## FTN_0381 – Uncharacterized protein, Francisella tularensis

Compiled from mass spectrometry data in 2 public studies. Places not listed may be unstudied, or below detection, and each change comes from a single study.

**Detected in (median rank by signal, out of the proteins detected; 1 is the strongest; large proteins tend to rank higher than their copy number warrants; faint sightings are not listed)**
- cultured cells: rank 160 of 1300 (1 study)

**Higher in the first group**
- membrane-enriched fraction of Francisella tularensis subsp. novicida U112 cultures | lpxD1 null mutant vs wild type, both at 18 °C | 2-fold (n=3)
- membrane-enriched fraction of Francisella tularensis subsp. novicida U112 cultures | lpxD1 null mutant vs wild type, both at 21 °C | 1.9-fold (n=3)